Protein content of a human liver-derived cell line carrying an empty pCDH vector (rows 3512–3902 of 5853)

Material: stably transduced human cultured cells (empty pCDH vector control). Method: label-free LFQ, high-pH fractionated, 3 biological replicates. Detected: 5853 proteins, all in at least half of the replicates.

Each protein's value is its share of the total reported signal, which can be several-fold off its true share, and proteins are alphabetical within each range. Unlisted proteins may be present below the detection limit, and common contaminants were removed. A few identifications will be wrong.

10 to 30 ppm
gene name	protein name
ABHD16A	Phosphatidylserine lipase ABHD16A
ACAD10	Acyl-CoA dehydrogenase family member 10
ACAD11	Acyl-CoA dehydrogenase family member 11
ACAD8	Isobutyryl-CoA dehydrogenase, mitochondrial
ACOX3	Peroxisomal acyl-coenzyme A oxidase 3
ADH6	Alcohol dehydrogenase 6
AHNAK2	Protein AHNAK2
AIFM2	Ferroptosis suppressor protein 1
AKAP17A	A-kinase anchor protein 17A
ALG2	Alpha-1,3/1,6-mannosyltransferase ALG2
ALKBH5	RNA demethylase ALKBH5
ANAPC10	Anaphase-promoting complex subunit 10
ANK2	Ankyrin-2
ANKEF1	Ankyrin repeat and EF-hand domain-containing protein 1
AP1S1	AP-1 complex subunit sigma-1A
APAF1	Apoptotic protease-activating factor 1
APC	Adenomatous polyposis coli protein
ARAP1	Arf-GAP with Rho-GAP domain, ANK repeat and PH domain-containing protein 1
ARFGEF3	Brefeldin A-inhibited guanine nucleotide-exchange protein 3
ARID3A	AT-rich interactive domain-containing protein 3A
ARL6IP4	ADP-ribosylation factor-like protein 6-interacting protein 4
ARL8A	ADP-ribosylation factor-like protein 8A
ARMC10	Armadillo repeat-containing protein 10
ARNT	Aryl hydrocarbon receptor nuclear translocator
ARSB	Arylsulfatase B
ASH2L	Set1/Ash2 histone methyltransferase complex subunit ASH2
ATG2A	Autophagy-related protein 2 homolog A
ATG9A	Autophagy-related protein 9A
ATP6AP1	V-type proton ATPase subunit S1
AVL9	Late secretory pathway protein AVL9 homolog
BABAM2	BRISC and BRCA1-A complex member 2
BAD	Bcl2-associated agonist of cell death
BAK1	Bcl-2 homologous antagonist/killer
BCAR1	Breast cancer anti-estrogen resistance protein 1
BCKDHB	2-oxoisovalerate dehydrogenase subunit beta, mitochondrial
BCL2L1	Bcl-2-like protein 1
BCL9L	B-cell CLL/lymphoma 9-like protein
BICD2	Protein bicaudal D homolog 2
BORCS5	BLOC-1-related complex subunit 5
BRAP	BRCA1-associated protein
BRD2	Bromodomain-containing protein 2
BRK1	Protein BRICK1
BUB1B	Mitotic checkpoint serine/threonine-protein kinase BUB1 beta
C1orf52	UPF0690 protein C1orf52
C2orf49	Ashwin
C8orf33	UPF0488 protein C8orf33
C9orf78	Splicing factor C9orf78
CAMSAP3	Calmodulin-regulated spectrin-associated protein 3
CANT1	Soluble calcium-activated nucleotidase 1
CASP6	Caspase-6
CBX8	Chromobox protein homolog 8
CCDC134	Coiled-coil domain-containing protein 134
CCDC9	Coiled-coil domain-containing protein 9
CD81	CD81 antigen
CDH1	Cadherin-1
CDK4	Cyclin-dependent kinase 4
CDK6	Cyclin-dependent kinase 6
CDKN2A	Cyclin-dependent kinase inhibitor 2A
CDKN2AIPNL	CDKN2AIP N-terminal-like protein
CEBPB	CCAAT/enhancer-binding protein beta
CENPE	Centromere-associated protein E
CEP170	Centrosomal protein of 170 kDa
CEP290	Centrosomal protein of 290 kDa
CETN2	Centrin-2
CFAP36	Cilia- and flagella-associated protein 36
CHD1	Chromodomain-helicase-DNA-binding protein 1
CHD1L	Chromodomain-helicase-DNA-binding protein 1-like
CHEK1	Serine/threonine-protein kinase Chk1
CHMP1A	Charged multivesicular body protein 1a
CHTF18	Chromosome transmission fidelity protein 18 homolog
CISD1	CDGSH iron-sulfur domain-containing protein 1
CIT	Citron Rho-interacting kinase
CLCN7	H(+)/Cl(-) exchange transporter 7
CNNM3	Metal transporter CNNM3
CNOT10	CCR4-NOT transcription complex subunit 10
CNOT2	CCR4-NOT transcription complex subunit 2
CNOT3	CCR4-NOT transcription complex subunit 3
CNPY3	Protein canopy homolog 3
COBL	Protein cordon-bleu
COL9A3	Collagen alpha-3(IX) chain
COMMD2	COMM domain-containing protein 2
COMMD4	COMM domain-containing protein 4
COMMD9	COMM domain-containing protein 9
COPG2	Coatomer subunit gamma-2
COPS7B	COP9 signalosome complex subunit 7b
COQ9	Ubiquinone biosynthesis protein COQ9, mitochondrial
COX7C	Cytochrome c oxidase subunit 7C, mitochondrial
CREB1	Cyclic AMP-responsive element-binding protein 1
CROCC2	Ciliary rootlet coiled-coil protein 2
CRYBG3	Very large A-kinase anchor protein
CT45A2/CT45A9/CT45A8/…	Cancer/testis antigen family 45 member A2
CTDP1	RNA polymerase II subunit A C-terminal domain phosphatase
CTSH	Pro-cathepsin H
CYBC1	Cytochrome b-245 chaperone 1
CYFIP2	Cytoplasmic FMR1-interacting protein 2
DCAF1	DDB1- and CUL4-associated factor 1
DCAF7	DDB1- and CUL4-associated factor 7
DDX51	ATP-dependent RNA helicase DDX51
DDX55	ATP-dependent RNA helicase DDX55
DICER1	Endoribonuclease Dicer
DMXL2	DmX-like protein 2
DNAJB4	DnaJ homolog subfamily B member 4
DNAJC1	DnaJ homolog subfamily C member 1
DPY19L1	Protein C-mannosyl-transferase DPY19L1
DUS2	tRNA-dihydrouridine(20) synthase [NAD(P)+]-like
DYNLT3	Dynein light chain Tctex-type 3
EARS2	Nondiscriminating glutamyl-tRNA synthetase EARS2, mitochondrial
EEF1AKMT4/EEF1AKMT4-ECE2	EEF1A lysine methyltransferase 4
EEPD1	Endonuclease/exonuclease/phosphatase family domain-containing protein 1
EHBP1L1	EH domain-binding protein 1-like protein 1
EIF4EBP2	Eukaryotic translation initiation factor 4E-binding protein 2
EPB41L5	Band 4.1-like protein 5
EPHB4	Ephrin type-B receptor 4
EXOC1	Exocyst complex component 1
EXOC6	Exocyst complex component 6
FAIM	Fas apoptotic inhibitory molecule 1
FAM118B	Protein FAM118B
FBXO38	F-box only protein 38
FDX1	Adrenodoxin, mitochondrial
FGFR4	Fibroblast growth factor receptor 4
FHL3	Four and a half LIM domains protein 3
FLAD1	FAD synthase
FN3KRP	Ketosamine-3-kinase
FOXRED1	FAD-dependent oxidoreductase domain-containing protein 1
FRAS1	Extracellular matrix organizing protein FRAS1
FRYL	Protein furry homolog-like
FTO	Alpha-ketoglutarate-dependent dioxygenase FTO
FURIN	Furin
GCFC2	Intron Large complex component GCFC2
GGT1/GGT3P/GGT2P	Glutathione hydrolase 1 proenzyme
GHITM	Growth hormone-inducible transmembrane protein
GK/GK3	Glycerol kinase
GLE1	mRNA export factor GLE1
GNL2	Nucleolar GTP-binding protein 2
GOLGA7	Golgin subfamily A member 7
GSPT2	Eukaryotic peptide chain release factor GTP-binding subunit ERF3B
GTSF1	Gametocyte-specific factor 1
HACL1	2-hydroxyacyl-CoA lyase 1
HECTD3	E3 ubiquitin-protein ligase HECTD3
HERC2	E3 ubiquitin-protein ligase HERC2
HIF1AN	Hypoxia-inducible factor 1-alpha inhibitor
HPF1	Histone PARylation factor 1
HSD17B7	3-keto-steroid reductase/17-beta-hydroxysteroid dehydrogenase 7
HUS1	Checkpoint protein HUS1
IAH1	Isoamyl acetate-hydrolyzing esterase 1 homolog
IBTK	Inhibitor of Bruton tyrosine kinase
IGFBP7	Insulin-like growth factor-binding protein 7
IMP4	U3 small nucleolar ribonucleoprotein protein IMP4
INTS1	Integrator complex subunit 1
INTS13	Integrator complex subunit 13
INTS7	Integrator complex subunit 7
KDELR1/KDELR2	ER lumen protein-retaining receptor 1
KEAP1	Kelch-like ECH-associated protein 1
KIF14	Kinesin-like protein KIF14
KIFC3	Kinesin-like protein KIFC3
KLHDC4	Kelch domain-containing protein 4
KNL1	Outer kinetochore KNL1 complex subunit KNL1
LAMTOR3	Ragulator complex protein LAMTOR3
LCLAT1	Lysocardiolipin acyltransferase 1
LIG3	DNA ligase 3
LIPA	Lysosomal acid lipase/cholesteryl ester hydrolase
LONP2	Lon protease homolog 2, peroxisomal
LPIN2	Phosphatidate phosphatase LPIN2
LRRC8C	Volume-regulated anion channel subunit LRRC8C
LSM6	U6 snRNA-associated Sm-like protein LSm6
LYPLAL1	Lysophospholipase-like protein 1
LYRM4	LYR motif-containing protein 4
LYZ	Lysozyme C
MACROD1	ADP-ribose glycohydrolase MACROD1
MAD2L1	Mitotic spindle assembly checkpoint protein MAD2A
MAEA	E3 ubiquitin-protein transferase MAEA
MANBA	Beta-mannosidase
MAPRE2	Microtubule-associated protein RP/EB family member 2
MARK3	MAP/microtubule affinity-regulating kinase 3
MBNL1	Muscleblind-like protein 1
MCRIP1	Mapk-regulated corepressor-interacting protein 1
MEA1	Male-enhanced antigen 1
MEAK7	MTOR-associated protein MEAK7
MED23	Mediator of RNA polymerase II transcription subunit 23
MED24	Mediator of RNA polymerase II transcription subunit 24
MED4	Mediator of RNA polymerase II transcription subunit 4
MEPCE	7SK snRNA methylphosphate capping enzyme
MGAT2	Alpha-1,6-mannosyl-glycoprotein 2-beta-N-acetylglucosaminyltransferase
MICOS13	MICOS complex subunit MIC13
MIER1	Mesoderm induction early response protein 1
MIGA1	Mitoguardin 1
MMGT1	ER membrane protein complex subunit 5
MNAT1	CDK-activating kinase assembly factor MAT1
MPC2	Mitochondrial pyruvate carrier 2
MPHOSPH6	M-phase phosphoprotein 6
MPRIP	Myosin phosphatase Rho-interacting protein
MRPL18	Large ribosomal subunit protein uL18m
MRPL47	Large ribosomal subunit protein uL29m
MRPS14	Small ribosomal subunit protein uS14m
MRPS15	Small ribosomal subunit protein uS15m
MRPS16	Small ribosomal subunit protein bS16m
MRPS17	Small ribosomal subunit protein uS17m
MRPS33	Small ribosomal subunit protein mS33
MRRF	Ribosome-recycling factor, mitochondrial
MSH3	DNA mismatch repair protein Msh3
MTERF3	Transcription termination factor 3, mitochondrial
MTHFR	Methylenetetrahydrofolate reductase (NADPH)
MTM1	Myotubularin
MTMR9	Myotubularin-related protein 9
MYO5A	Unconventional myosin-Va
NABP2	SOSS complex subunit B1
NACC1	Nucleus accumbens-associated protein 1
NCAPD3	Condensin-2 complex subunit D3
NCOR1	Nuclear receptor corepressor 1
NDC80	Kinetochore protein NDC80 homolog
NDUFAF7	Protein arginine methyltransferase NDUFAF7, mitochondrial
NDUFB8	NADH dehydrogenase [ubiquinone] 1 beta subcomplex subunit 8, mitochondrial
NDUFS6	NADH dehydrogenase [ubiquinone] iron-sulfur protein 6, mitochondrial
NECAP2	Adaptin ear-binding coat-associated protein 2
NF1	Neurofibromin
NFATC2IP	NFATC2-interacting protein
NGDN	Neuroguidin
NGLY1	Peptide-N(4)-(N-acetyl-beta-glucosaminyl)asparagine amidase
NID1	Nidogen-1
NKAP	NF-kappa-B-activating protein
NLN	Neurolysin, mitochondrial
NOL8	Nucleolar protein 8
NSUN5	28S rRNA (cytosine-C(5))-methyltransferase
NUF2	Kinetochore protein Nuf2
OAS3	2'-5'-oligoadenylate synthase 3
OMA1	Metalloendopeptidase OMA1, mitochondrial
ORC5	Origin recognition complex subunit 5
ORMDL1/ORMDL2	ORM1-like protein 1
OSGEPL1	tRNA N6-adenosine threonylcarbamoyltransferase, mitochondrial
OTUD4	OTU domain-containing protein 4
P4HA2	Prolyl 4-hydroxylase subunit alpha-2
PALS1	Protein PALS1
PANK4	4'-phosphopantetheine phosphatase
PAXBP1	PAX3- and PAX7-binding protein 1
PCGF6	Polycomb group RING finger protein 6
PDXP	Chronophin
PEG10	Retrotransposon-derived protein PEG10
PEX16	Peroxisomal membrane protein PEX16
PHC3	Polyhomeotic-like protein 3
PHYH	Phytanoyl-CoA dioxygenase, peroxisomal
PIK3C3	Phosphatidylinositol 3-kinase catalytic subunit type 3
PINX1	PIN2/TERF1-interacting telomerase inhibitor 1
POFUT2	GDP-fucose protein O-fucosyltransferase 2
POLE3	DNA polymerase epsilon subunit 3
POLR2D	DNA-directed RNA polymerase II subunit RPB4
POLR2G	DNA-directed RNA polymerase II subunit RPB7
POMP	Proteasome maturation protein
PPIH	Peptidyl-prolyl cis-trans isomerase H
PPIL3	Peptidyl-prolyl cis-trans isomerase-like 3
PPM1A	Protein phosphatase 1A
PPM1F	Protein phosphatase 1F
PPP1R21	Protein phosphatase 1 regulatory subunit 21
PPP3R1	Calcineurin subunit B type 1
PREPL	Prolyl endopeptidase-like
PROX1	Prospero homeobox protein 1
PRUNE1	Exopolyphosphatase PRUNE1
PTGR2	Prostaglandin reductase 2
PTPRG	Receptor-type tyrosine-protein phosphatase gamma
PURA	Transcriptional activator protein Pur-alpha
QTRT2	Queuine tRNA-ribosyltransferase accessory subunit 2
RAB35	Ras-related protein Rab-35
RAB3B	Ras-related protein Rab-3B
RAB8B	Ras-related protein Rab-8B
RAI14	Ankycorbin
RB1	Retinoblastoma-associated protein
RBBP5	Retinoblastoma-binding protein 5
RBBP6	E3 ubiquitin-protein ligase RBBP6
RBFOX2/RBFOX1	RNA binding protein fox-1 homolog 2
RBM45	RNA-binding protein 45
RBMXL1	RNA binding motif protein, X-linked-like-1
RBPMS	RNA-binding protein with multiple splicing
RCL1	RNA 3'-terminal phosphate cyclase-like protein
RHOF	Rho-related GTP-binding protein RhoF
RIOK2	Serine/threonine-protein kinase RIO2
RIOK3	Serine/threonine-protein kinase RIO3
RIOX1	Ribosomal oxygenase 1
RLIG1	RNA ligase 1
RMC1	Regulator of MON1-CCZ1 complex
RNASEH2A	Ribonuclease H2 subunit A
RPAP2	Putative RNA polymerase II subunit B1 CTD phosphatase RPAP2
RPS19BP1	Active regulator of SIRT1
RRAS2	Ras-related protein R-Ras2
RSL24D1	Probable ribosome biogenesis protein RLP24
RSRC2	Arginine/serine-rich coiled-coil protein 2
RTTN	Rotatin
RWDD1	RWD domain-containing protein 1
SASS6	Spindle assembly abnormal protein 6 homolog
SCARB1	Scavenger receptor class B member 1
SCOC	Short coiled-coil protein
SCPEP1	Retinoid-inducible serine carboxypeptidase
SCRN2	Secernin-2
SCRN3	Secernin-3
SDAD1	Protein SDA1 homolog
SDF2	Stromal cell-derived factor 2
SESTD1	SEC14 domain and spectrin repeat-containing protein 1
SFN	14-3-3 protein sigma
SH2D4A	SH2 domain-containing protein 4A
SH3GLB2	Endophilin-B2
SHC1	SHC-transforming protein 1
SIPA1	Signal-induced proliferation-associated protein 1
SLAIN2	SLAIN motif-containing protein 2
SLC25A12	Electrogenic aspartate/glutamate antiporter SLC25A12, mitochondrial
SLC27A4	Long-chain fatty acid transport protein 4
SLC30A5	Proton-coupled zinc antiporter SLC30A5
SLC35A3	UDP-N-acetylglucosamine transporter
SLC5A6	Sodium-dependent multivitamin transporter
SLMAP	Sarcolemmal membrane-associated protein
SMG9	Nonsense-mediated mRNA decay factor SMG9
SMYD2	N-lysine methyltransferase SMYD2
SMYD5	Protein-lysine N-trimethyltransferase SMYD5
SNAPIN	SNARE-associated protein Snapin
SNCA	Alpha-synuclein
SPART	Spartin
SPRYD4	SPRY domain-containing protein 4
SPTLC2	Serine palmitoyltransferase 2
SSNA1	Microtubule nucleation factor SSNA1
STAG2	Cohesin subunit SA-2
STAT5B/STAT5A	Signal transducer and activator of transcription 5B
STAU2	Double-stranded RNA-binding protein Staufen homolog 2
STIM2	Stromal interaction molecule 2
STK38	Serine/threonine-protein kinase 38
STX8	Syntaxin-8
STXBP1	Syntaxin-binding protein 1
SUOX	Sulfite oxidase, mitochondrial
SURF1	Surfeit locus protein 1
SYNE2	Nesprin-2
SYNJ1	Synaptojanin-1
TAF4	Transcription initiation factor TFIID subunit 4
TAP1	Antigen peptide transporter 1
TAPBP	Tapasin
TBC1D10B	TBC1 domain family member 10B
TBC1D8B	TBC1 domain family member 8B
TBP/TBPL2	TATA-box-binding protein
TCAF1	TRPM8 channel-associated factor 1
TENT4B	Terminal nucleotidyltransferase 4B
TFB1M	Dimethyladenosine transferase 1, mitochondrial
TLE3	Transducin-like enhancer protein 3
TMA16	Translation machinery-associated protein 16
TMEM120A	Transmembrane protein 120A
TMEM245	Transmembrane protein 245
TOP3A	DNA topoisomerase 3-alpha
TP53RK	EKC/KEOPS complex subunit TP53RK
TPCN1	Two pore channel protein 1
TRAFD1	TRAF-type zinc finger domain-containing protein 1
TRAPPC3	Trafficking protein particle complex subunit 3
TRIM27	Zinc finger protein RFP
TRIM56	E3 ubiquitin-protein ligase TRIM56
TRIM71	E3 ubiquitin-protein ligase TRIM71
TRIP4	Activating signal cointegrator 1
TSEN15	tRNA-splicing endonuclease subunit Sen15
TSEN2	tRNA-splicing endonuclease subunit Sen2
TSEN34	tRNA-splicing endonuclease subunit Sen34
TSPAN13	Tetraspanin-13
TTC19	Tetratricopeptide repeat protein 19, mitochondrial
TTC39C	Tetratricopeptide repeat protein 39C
TUBGCP4	Gamma-tubulin complex component 4
UAP1	UDP-N-acetylhexosamine pyrophosphorylase
UBE2G2	Ubiquitin-conjugating enzyme E2 G2
UBE2S	Ubiquitin-conjugating enzyme E2 S
UBR2	E3 ubiquitin-protein ligase UBR2
UBXN6	UBX domain-containing protein 6
UCKL1	Uridine-cytidine kinase-like 1
UFSP2	Ufm1-specific protease 2
UQCC1	Ubiquinol-cytochrome c reductase complex assembly factor 1
URB2	Unhealthy ribosome biogenesis protein 2 homolog
USP25	Ubiquitin carboxyl-terminal hydrolase 25
USP28	Ubiquitin carboxyl-terminal hydrolase 28
VMP1	Vacuole membrane protein 1
VPS37A	Vacuolar protein sorting-associated protein 37A
VPS39	Vam6/Vps39-like protein
VPS50	Syndetin
VPS53	Vacuolar protein sorting-associated protein 53 homolog
VRK2	Serine/threonine-protein kinase VRK2
VTI1B	Vesicle transport through interaction with t-SNAREs homolog 1B
WAC	WW domain-containing adapter protein with coiled-coil
WDR13	WD repeat-containing protein 13
WIPF2	WAS/WASL-interacting protein family member 2
WRNIP1	ATPase WRNIP1
XYLB	Xylulose kinase
YIPF3	Protein YIPF3
YRDC	Threonylcarbamoyl-AMP synthase
ZC3H13	Zinc finger CCCH domain-containing protein 13
ZC3H7A	Zinc finger CCCH domain-containing protein 7A
ZCRB1	Zinc finger CCHC-type and RNA-binding motif-containing protein 1
ZFC3H1	Zinc finger C3H1 domain-containing protein
ZFP91	E3 ubiquitin-protein ligase ZFP91
ZFYVE19	Abscission/NoCut checkpoint regulator
ZGPAT	Zinc finger CCCH-type with G patch domain-containing protein
ZNF644	Zinc finger protein 644
ZNF830	Zinc finger protein 830
ZNFX1	NFX1-type zinc finger-containing protein 1